**Arabidopsis thaliana NPF7.2 Protein NRT1/ PTR FAMILY 7.2 [Q8GXN2]**

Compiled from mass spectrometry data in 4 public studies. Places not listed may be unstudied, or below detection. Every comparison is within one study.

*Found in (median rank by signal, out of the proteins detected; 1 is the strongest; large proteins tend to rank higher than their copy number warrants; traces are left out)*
* seed — no. 2000 of 7800 (1 study)
* dry seed — no. 1700 of 2800 (1 study)

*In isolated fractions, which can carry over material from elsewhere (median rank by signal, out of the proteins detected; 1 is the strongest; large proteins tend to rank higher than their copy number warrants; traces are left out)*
* seed, polysomes — no. 470 of 5300 (1 study)
* seed, monosomes — no. 790 of 6300 (1 study)

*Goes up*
* seeds of Arabidopsis thaliana accession Cvi-0 vs seeds of Arabidopsis thaliana accession Col-0; Cvi-0 vs Col-0, imbibed seeds, polysomal fraction: 7.1x (n=3)

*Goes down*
* seeds of Arabidopsis thaliana accession Col-0; imbibed (48 h) vs after-ripened seeds, monosomal fraction: quantified only in Col AR mono (n=3)
* seeds of Arabidopsis thaliana accession Col-0; imbibed (48 h) vs freshly harvested seeds, polysomal fraction: 29x (n=3)
* seeds of Arabidopsis thaliana accession Cvi-0; imbibed (48 h) vs after-ripened seeds, monosomal fraction: 13x (n=3)

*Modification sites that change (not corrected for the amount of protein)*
* K313 ubiquitination (K-ε-GG) (Q8GXN2): 10-day-old Arabidopsis thaliana seedlings; dexamethasone (10 µM, 6 h, VND7 induction) vs mock, in VND7-VP16-GR line: quantified only in VND7 mock (n=4)